== Danio rerio arfgap2 ADP-ribosylation factor GTPase-activating protein 2 [A0A8M2B5S0] ==

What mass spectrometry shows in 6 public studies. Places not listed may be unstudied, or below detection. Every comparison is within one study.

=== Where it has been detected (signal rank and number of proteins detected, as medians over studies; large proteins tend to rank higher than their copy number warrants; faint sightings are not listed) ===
- PAC2 cells: no. 1100 of 6400 (1 study)
- atrium: no. 1200 of 5300 (1 study)
- ventricle: no. 1200 of 5000 (1 study)
- embryo: no. 1600 of 7700 (1 study)
- larval trunk: no. 1600 of 5700 (1 study)
- liver: no. 1600 of 5200 (1 study)
- larva: no. 3100 of 6000 (1 study)

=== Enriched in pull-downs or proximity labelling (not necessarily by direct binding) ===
- AHA-labeled (4 mM, 48 h) vs unlabeled control — BONCAT (DBCO-agarose click) pull-downs from whole zebrafish larvae — quantified only in AHA 48 h (n=3)